TZP (Zinc knuckle (CCHC-type) family protein), Arabidopsis thaliana

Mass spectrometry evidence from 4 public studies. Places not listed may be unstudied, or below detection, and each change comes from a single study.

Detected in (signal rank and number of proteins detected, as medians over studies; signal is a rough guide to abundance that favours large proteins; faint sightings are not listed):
seedling [no. 2900 of 5800 (1 study)]
seed [no. 4500 of 7800 (1 study)]
whole plant [no. 7000 of 10000 (1 study)]

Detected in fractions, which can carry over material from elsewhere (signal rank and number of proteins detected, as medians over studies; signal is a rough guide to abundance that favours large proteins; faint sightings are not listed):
leaf nuclei, nuclear extract [no. 460 of 1600 (1 study)]

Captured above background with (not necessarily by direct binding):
sorted phyB photobodies vs pre-sorted nuclear extract, in nuclear extract from leaves of Arabidopsis thaliana PHYB-GFP phyB-9 plants: 50x (n=2)